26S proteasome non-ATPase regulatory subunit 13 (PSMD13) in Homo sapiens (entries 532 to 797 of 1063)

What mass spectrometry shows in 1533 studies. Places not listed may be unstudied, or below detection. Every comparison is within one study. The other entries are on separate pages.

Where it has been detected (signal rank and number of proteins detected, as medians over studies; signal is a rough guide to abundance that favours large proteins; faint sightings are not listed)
- neural stem cell spheroids  no. 620 of 2600 (1 study)
- peripheral blood leukemia cells  no. 910 of 5600 (3 studies, 870 to 1000)
- epidermis of skin equivalent  no. 740 of 3700 (1 study)
- brain organoids (Homo sapiens with Oropouche virus)  no. 880 of 5200 (1 study)
- RMG-1 cells  no. 620 of 2500 (1 study)
- frontal lobe  no. 670 of 3000 (1 study)
- bone marrow stromal stem cells  no. 740 of 3700 (1 study)
- CHME3 cells  no. 760 of 3800 (1 study)
- Hs 766T cells  no. 610 of 2400 (2 studies, 540 to 670)
- HFFF-TERT fibroblasts (Homo sapiens with Human betaherpesvirus 5)  no. 1000 of 7000 (2 studies, 710 to 1400)
- C1R cells  no. 590 of 2200 (1 study)
- pluripotent stem cells  no. 930 of 5600 (1 study)
- bone marrow stromal cells  no. 660 of 2800 (2 studies)
- AML blasts  no. 940 of 5800 (2 studies, 830 to 1100)
- 786-O cells  no. 540 of 1900 (2 studies, 360 to 720)
- choroid plexus organoids  no. 990 of 6300 (1 study)
- Caki-2 cells  no. 570 of 2100 (2 studies, 510 to 640)
- HCC827 cells  no. 840 of 4500 (2 studies, 610 to 1100)
- lung adenocarcinoma cells  no. 1100 of 7100 (2 studies, 460 to 1700)
- VL-17A cells  no. 990 of 6100 (1 study)
- colorectal tumor  no. 800 of 4000 (5 studies, 720 to 1700)
- CaOV3 cells  no. 900 of 5000 (1 study)
- ChiPS4 cells  no. 790 of 3900 (1 study)
- HPDE cells  no. 640 of 2500 (1 study)
- HD-MB03 cells  no. 840 of 4300 (2 studies, 730 to 960)
- maternal-fetal contact region  no. 450 of 1200 (1 study)
- BE(2)-C cells  no. 950 of 5400 (2 studies, 680 to 1200)
- pancreatic cancer cell lines  no. 760 of 3500 (1 study)
- macrophages  no. 780 of 3600 (2 studies, 640 to 920)
- stratum corneum  no. 770 of 3500 (1 study)
- stem cell-derived islets  no. 890 of 4700 (1 study)
- CD34+ hematopoietic stem/progenitor cells  no. 1100 of 7000 (1 study)
- AC16 cells (Homo sapiens with Severe acute respiratory syndrome coronavirus 2)  no. 860 of 4400 (1 study)
- temporal cortex  no. 910 of 4800 (2 studies, 680 to 1100)
- LGG275 astrocytoma cells  no. 950 of 5300 (1 study)
- blood platelets  no. 670 of 2600 (4 studies, 600 to 1200)
- brown adipocytes  no. 730 of 3100 (1 study)
- JJN-3 cells  no. 1200 of 8400 (1 study)
- monocyte-derived mature dendritic cells (Homo sapiens with Human alphaherpesvirus 1)  no. 820 of 3900 (1 study)
- SK-N-SH cells (Homo sapiens with Severe acute respiratory syndrome coronavirus 2)  no. 900 of 4600 (1 study)
- RT-112 cells  no. 680 of 2600 (2 studies, 450 to 900)
- iris  no. 700 of 2800 (1 study)
- neutrophils  no. 740 of 3100 (4 studies, 500 to 840)
- LNCaP-abl cells  no. 580 of 1900 (1 study)
- breast cell lines  no. 650 of 2300 (1 study)
- colon organoids  no. 780 of 3300 (3 studies, 470 to 860)
- NLF cells  no. 800 of 3600 (1 study)
- nasal epithelium ALI culture  no. 890 of 4300 (1 study)
- pancreatic tumor epithelium  no. 760 of 3200 (1 study)
- nasal epithelium ALI culture (Homo sapiens with Severe acute respiratory syndrome coronavirus 2)  no. 890 of 4300 (1 study)
- CD34+ bone marrow cells  no. 870 of 4100 (1 study)
- UMRC-2 cells  no. 660 of 2400 (1 study)
- bladder cancer cell lines  no. 950 of 4900 (1 study)
- pancreas  no. 920 of 4500 (5 studies, 840 to 1000)
- SaOS-2 cells  no. 1000 of 5400 (2 studies, 450 to 1600)
- cardiac organoids  no. 1000 of 5200 (2 studies, 920 to 1100)
- HaCaT cells  no. 860 of 3900 (7 studies, 470 to 1300)
- telencephalic organoids  no. 1100 of 5900 (1 study)
- CD8+ T cells  no. 710 of 2600 (3 studies, 660 to 920)
- mature monocyte-derived dendritic cells (Homo sapiens with human herpesvirus 2)  no. 860 of 3800 (1 study)
- retina  no. 890 of 4100 (2 studies, 600 to 1200)
- kidney tubulointerstitium  no. 1100 of 6800 (1 study)
- EBC-1 cells  no. 980 of 5000 (2 studies, 960 to 1000)
- peripheral blood mononuclear cells  no. 1100 of 5900 (5 studies, 430 to 1300)
- AsPC-1 cells  no. 880 of 4000 (3 studies, 530 to 1000)
- heart left ventricle  no. 910 of 4300 (4 studies, 720 to 1200)
- adipose tissue mast cells  no. 760 of 3000 (1 study)
- monocyte-derived mature dendritic cells (Homo sapiens with Human alphaherpesvirus 2)  no. 870 of 3900 (1 study)
- bronchial epithelial cells  no. 850 of 3700 (3 studies, 440 to 970)
- Caki-1 cells  no. 660 of 2200 (3 studies, 390 to 840)
- exocrine pancreas parenchyma  no. 700 of 2500 (1 study)
- naive B cells  no. 810 of 3300 (2 studies, 760 to 860)
- RCC4 cells  no. 1100 of 6300 (1 study)
- 92-1 cells  no. 760 of 2900 (1 study)
- NCI-H929 cells  no. 1300 of 8500 (1 study)
- DKFZ-BT40 cells  no. 1100 of 5600 (1 study)
- T-ALL cells  no. 970 of 4800 (2 studies, 620 to 1300)
- right atrium  no. 1000 of 5200 (2 studies)
- adrenal medulla  no. 700 of 2400 (1 study)
- CFPAC-1 cells  no. 660 of 2200 (2 studies, 580 to 740)
- UPMM2 cells  no. 770 of 3000 (1 study)
- liver  no. 960 of 4700 (21 studies, middle half 820 to 1100)
- cortical plate  no. 720 of 2600 (1 study)
- peripheral blood AML blasts  no. 1100 of 5500 (1 study)
- BPH1 cells  no. 560 of 1600 (1 study)
- Huh-7 Lunet cells  no. 740 of 2700 (1 study)
- OMM2.3 cells  no. 820 of 3300 (1 study)
- pancreatic ductal adenocarcinoma xenograft (Homo sapiens with Mus musculus)  no. 760 of 2800 (1 study)
- iPSC-derived macrophages  no. 960 of 4500 (4 studies, 800 to 1100)
- MEG-01 cells  no. 1200 of 7300 (2 studies, 680 to 1800)
- monocyte-derived mature dendritic cells  no. 900 of 3900 (1 study)
- QH cells  no. 860 of 3500 (1 study)
- colorectal adenoma  no. 1000 of 5200 (2 studies, 780 to 1300)
- uterine fluid  no. 710 of 2400 (1 study)
- monocytes  no. 780 of 2900 (4 studies, 330 to 1100)
- lung microvascular endothelial cells  no. 980 of 4600 (1 study)
- umbilical cord blood  no. 680 of 2200 (1 study)
- Hs68 cells  no. 490 of 1200 (1 study)
- SK-MEL-239 cells  no. 1000 of 4700 (1 study)
- mature monocyte-derived dendritic cells (Homo sapiens with human herpesvirus 1)  no. 900 of 3800 (1 study)
- exocrine pancreas  no. 1100 of 5800 (2 studies, 940 to 1300)
- Burkitt lymphoma tumor  no. 1000 of 4900 (1 study)
- lung tumor  no. 1000 of 4700 (5 studies, 580 to 1200)
- skin  no. 860 of 3400 (11 studies, middle half 640 to 920)
- cardiac fibroblasts  no. 830 of 3200 (2 studies, 690 to 970)
- gingival crevicular fluid (Homo sapiens with microbial community)  no. 730 of 2500 (1 study)
- platelets  no. 870 of 3500 (5 studies, 770 to 2200)
- mature monocyte-derived dendritic cells  no. 910 of 3800 (1 study)
- lens  no. 440 of 880 (2 studies)
- myotubes  no. 740 of 2500 (3 studies, 370 to 870)
- colon mucosa  no. 910 of 3700 (4 studies, 850 to 950)
- K029A cells  no. 1200 of 6600 (1 study)
- MUTZ-3 cells  no. 970 of 4200 (1 study)
- tumor interstitial fluid  no. 710 of 2200 (1 study)
- air-liquid interface bronchial epithelial cultures (Homo sapiens with Rhinovirus C)  no. 660 of 1900 (1 study)
- H1975 cells  no. 830 of 3000 (1 study)
- Huh7 cells (Homo sapiens with Poliovirus)  no. 640 of 1800 (1 study)
- mitral valve  no. 830 of 3000 (1 study)
- ventricular zone  no. 770 of 2600 (1 study)
- MDA-MB-436 cells  no. 620 of 1600 (1 study)
- SNU-475 cells  no. 490 of 1000 (1 study)
- ReN-derived astrocytes  no. 740 of 2300 (1 study)
- UPMM3 cells  no. 880 of 3200 (1 study)
- blood neutrophils  no. 970 of 3900 (8 studies, middle half 660 to 1200)
- ascending colon  no. 740 of 2300 (1 study)
- olfactory bulb  no. 860 of 3000 (2 studies, 820 to 900)
- placenta  no. 620 of 1600 (3 studies, 600 to 1700)
- OVCAR-8 cells  no. 1200 of 6000 (3 studies, 900 to 1400)
- cerebral cortex  no. 1200 of 5500 (5 studies, 520 to 3300)
- mammary xenograft tumor (Homo sapiens with Mus musculus)  no. 1400 of 8100 (1 study)
- KURAMOCHI cells  no. 1100 of 5100 (1 study)
- SK-BR-3 cells  no. 1200 of 5600 (3 studies, 590 to 2100)
- iPSC-derived skeletal muscle cells  no. 540 of 1200 (1 study)
- DKFZ-BT66 cells  no. 1200 of 5700 (1 study)
- pancreatic neuroendocrine neoplasm  no. 1300 of 7000 (1 study)
- RH36 cells  no. 1000 of 4300 (1 study)
- CD4+ T cells  no. 1100 of 5200 (4 studies, 580 to 2100)
- induced hepatocytes  no. 1200 of 5900 (1 study)
- vertebra  no. 1200 of 5700 (1 study)
- acute myeloid leukemia cells  no. 1000 of 4300 (1 study)
- pancreatic β-like cell spheroids  no. 770 of 2400 (1 study)
- SiHa cells  no. 600 of 1400 (1 study)
- skeletal muscle fibers  no. 740 of 2200 (7 studies, 320 to 970)
- hepatocytes  no. 950 of 3500 (7 studies, 550 to 1200)
- pancreatic islets  no. 1100 of 4700 (3 studies, 580 to 1200)
- primary hepatocytes  no. 1100 of 4900 (3 studies, 1000 to 1100)
- upper respiratory tract swabs (Homo sapiens with Severe acute respiratory syndrome coronavirus 2)  no. 560 of 1200 (1 study)
- pelvis  no. 1200 of 5400 (1 study)
- colon  no. 1100 of 4400 (7 studies, 790 to 1900)
- C3A cells  no. 950 of 3400 (1 study)
- thyroid gland  no. 1000 of 4100 (2 studies, 810 to 1300)
- monocyte-derived dendritic cells  no. 750 of 2100 (1 study)
- PC-3 and PC-3M cells  no. 840 of 2600 (1 study)
- breast  no. 1100 of 4200 (4 studies, 760 to 1900)
- thoracic aorta  no. 1400 of 6800 (1 study)
- placental villi  no. 940 of 3200 (1 study)
- skin mast cells  no. 890 of 2900 (1 study)
- left ventricle myocardium  no. 870 of 2700 (2 studies, 670 to 1100)
- lung  no. 960 of 3400 (9 studies, middle half 760 to 1200)
- CA1 region of hippocampus  no. 1200 of 5300 (1 study)
- Huh7 cells (Homo sapiens with Zika virus)  no. 710 of 1800 (1 study)
- endometrial stromal cells  no. 600 of 1300 (1 study)
- NBL-S cells  no. 1000 of 3900 (1 study)
- pancreatic ductal adenocarcinoma cells  no. 640 of 1400 (1 study)
- CuFi-5 cells  no. 1000 of 3700 (1 study)
- epidermis  no. 760 of 2100 (4 studies, 450 to 1200)
- hippocampus  no. 1100 of 4100 (4 studies, 1100 to 1600)
- kidney organoids  no. 1100 of 3800 (2 studies, 940 to 1200)
- epidermal keratinocytes  no. 920 of 2900 (3 studies, 650 to 940)
- mural thrombus  no. 710 of 1700 (1 study)
- NUGC cells  no. 810 of 2200 (1 study)
- breast tumor  no. 1000 of 3700 (8 studies, middle half 850 to 1100)
- patient-derived glioblastoma cells  no. 1100 of 4100 (1 study)
- ileum  no. 1000 of 3500 (1 study)
- esophagus  no. 900 of 2800 (6 studies, 380 to 1400)
- type 2 skeletal muscle fibers  no. 750 of 1900 (1 study)
- H1944 cells  no. 890 of 2700 (1 study)
- soleus muscle  no. 1200 of 4700 (2 studies, 580 to 1800)
- 3D bone model  no. 1000 of 3300 (1 study)
- monocyte-derived macrophages  no. 1100 of 3900 (10 studies, middle half 410 to 1200)
- iPSC-derived endothelial cells  no. 1400 of 6700 (1 study)
- AMO-1 cells  no. 1100 of 3900 (2 studies, 1000 to 1100)
- ABC-1 cells  no. 1000 of 3300 (1 study)
- skin dermal-epidermal junction  no. 530 of 920 (1 study)
- differentiated SH-SY5Y cells  no. 640 of 1300 (1 study)
- metastatic tumor  no. 800 of 2100 (1 study)
- placental villi (Homo sapiens with Zika virus)  no. 1000 of 3200 (1 study)
- HGEK-16 gingival keratinocytes (Homo sapiens with Aggregatibacter actinomycetemcomitans)  no. 1000 of 3300 (1 study)
- HepaRG cells  no. 830 of 2200 (3 studies, 720 to 1000)
- bone marrow plasma cells  no. 1300 of 4900 (2 studies, 380 to 2100)
- MKN cells  no. 840 of 2200 (1 study)
- proximal tubular epithelial cells  no. 1400 of 6400 (1 study)
- bone marrow  no. 1100 of 3800 (2 studies, 1000 to 1200)
- H1688 cells  no. 840 of 2200 (1 study)
- prostate  no. 910 of 2500 (3 studies, 600 to 1600)
- honeycomb cyst airway  no. 1100 of 3500 (1 study)
- myocardium  no. 970 of 2800 (1 study)
- HGEK-16 gingival keratinocytes (Homo sapiens with Aggregatibacter aphrophilus with Aggregatibacter actinomycetemcomitans)  no. 1000 of 3300 (1 study)
- kidney cortex  no. 1200 of 4600 (2 studies, 1000 to 1500)
- HFE cells  no. 750 of 1700 (1 study)
- skeletal muscle  no. 840 of 2100 (17 studies, middle half 740 to 970)
- infrarenal aorta  no. 890 of 2300 (1 study)
- right atrial appendage  no. 1200 of 3900 (1 study)
- interventricular septum  no. 1400 of 5400 (1 study)
- oral squamous cell carcinoma tissue  no. 760 of 1700 (1 study)
- visceral adipose tissue  no. 900 of 2400 (2 studies, 880 to 920)
- SCC-25 cells  no. 1100 of 3300 (1 study)
- HK-2 cells  no. 1300 of 4600 (2 studies, 1100 to 1400)
- right ventricle myocardium  no. 960 of 2600 (1 study)
- glioblastoma tumor  no. 1100 of 3100 (1 study)
- HGEK-16 gingival keratinocytes (Homo sapiens with Aggregatibacter aphrophilus)  no. 1100 of 3300 (1 study)
- blastocyst  no. 1500 of 5800 (1 study)
- adrenal gland  no. 1500 of 6300 (3 studies, 1200 to 2400)
- left ventricle  no. 1400 of 5000 (5 studies, 920 to 1500)
- HSC-6 cells  no. 1100 of 3200 (1 study)
- tonsil  no. 1200 of 3600 (2 studies, 1100 to 1200)
- jejunal enterocytes  no. 1500 of 6200 (1 study)
- GSC456 glioblastoma stem cells  no. 1600 of 7000 (1 study)
- thrombus  no. 820 of 1800 (2 studies, 530 to 1100)
- entorhinal cortex  no. 1400 of 4800 (1 study)
- MO3.13 cells  no. 840 of 1800 (4 studies, 320 to 1100)
- glomeruli  no. 1200 of 4000 (2 studies, 1200 to 1300)
- jejunal mucosa  no. 1600 of 6400 (1 study)
- low-grade serous ovarian cancer cells  no. 1200 of 3400 (1 study)
- tumor-associated macrophages  no. 1400 of 4700 (2 studies, 830 to 1900)
- bile  no. 900 of 2000 (2 studies, 710 to 1100)
- Huh7 cells (Homo sapiens with Dengue virus)  no. 850 of 1800 (1 study)
- low-grade serous ovarian carcinoma cell lines  no. 1500 of 5500 (1 study)
- HGEK-16 gingival keratinocytes  no. 1100 of 3100 (1 study)
- type 1 skeletal muscle fibers  no. 870 of 1900 (1 study)
- skull  no. 1300 of 4200 (2 studies, 1100 to 1500)
- kidney  no. 1100 of 3200 (7 studies, 830 to 1900)
- podocytes  no. 1100 of 2700 (2 studies, 630 to 1500)
- urinary bladder  no. 1100 of 3100 (2 studies, 1100 to 1200)
- chorionic villi  no. 690 of 1100 (2 studies, 530 to 850)
- rectal cancer  no. 1300 of 4000 (1 study)
- subcutaneous adipose tissue  no. 1200 of 3100 (4 studies, 850 to 1800)
- hepatocyte spheroids  no. 1200 of 3200 (3 studies, 820 to 1300)
- femoral artery  no. 1300 of 3600 (1 study)
- NCH82 cells  no. 1100 of 2600 (1 study)
- MD55A3 cells  no. 1800 of 7700 (1 study)
- tear fluid  no. 1100 of 2700 (6 studies, 550 to 1700)
- SU-DIPGXIII cells  no. 1100 of 2600 (1 study)
- sonicate fluid  no. 1100 of 2700 (1 study)
- meningioma  no. 1000 of 2100 (1 study)
- gastric tumor tissue  no. 830 of 1500 (1 study)
- fibroblastic foci  no. 1100 of 2700 (1 study)
- Purkinje cells  no. 1300 of 3400 (1 study)
- endometrium  no. 1400 of 4000 (1 study)
- brain  no. 1500 of 4900 (4 studies, 1100 to 2100)
- pancreatic tumor stroma  no. 960 of 1900 (1 study)
- ovary  no. 1300 of 3600 (2 studies, 1200 to 1400)
- HFE145 cells  no. 1100 of 2400 (1 study)
- gingival epithelial cells  no. 760 of 1100 (1 study)
- brainstem  no. 1400 of 4000 (1 study)
- ocular surface  no. 910 of 1600 (1 study)
- white matter  no. 1400 of 3600 (3 studies, 1300 to 1600)
- infected red blood cells (Plasmodium falciparum with Homo sapiens)  no. 1000 of 1900 (1 study)
- glomerulus  no. 990 of 1800 (4 studies, 840 to 1700)
- gastric tumor tissue immune cells  no. 930 of 1600 (1 study)
- OV231 cells  no. 2000 of 7200 (1 study)
- skull bone marrow  no. 1500 of 4300 (1 study)
- high-grade glioma  no. 1400 of 3500 (2 studies, 1300 to 1400)
- colon submucosa/wall  no. 1300 of 3000 (1 study)
- carotid atherosclerotic plaque  no. 1300 of 3000 (2 studies, 760 to 1800)
- pelvis bone marrow  no. 1700 of 5500 (1 study)